== Plasmodium falciparum PF3D7_1320800 Dihydrolipoyllysine-residue succinyltransferase ==

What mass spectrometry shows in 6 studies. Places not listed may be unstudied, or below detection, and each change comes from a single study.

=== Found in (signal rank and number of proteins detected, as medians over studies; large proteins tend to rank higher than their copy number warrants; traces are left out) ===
- cultured cells	#400 of 3800 (2 studies, 150 to 640)
- asexual blood stage (Plasmodium falciparum with Homo sapiens)	#650 of 5900 (1 study)
- stage V gametocytes	#470 of 2300 (1 study)
- gametocytes	#850 of 4300 (1 study)
- cultured cells (Plasmodium falciparum with Homo sapiens)	#730 of 2500 (1 study)

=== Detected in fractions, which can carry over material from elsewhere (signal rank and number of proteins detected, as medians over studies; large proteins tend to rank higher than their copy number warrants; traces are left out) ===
- gametocytes, 35-45% sucrose fraction	#140 of 1700 (1 study)
- gametocytes, 45-60% sucrose fraction	#250 of 1700 (1 study)
- gametocytes, 25-35% sucrose fraction	#350 of 1600 (1 study)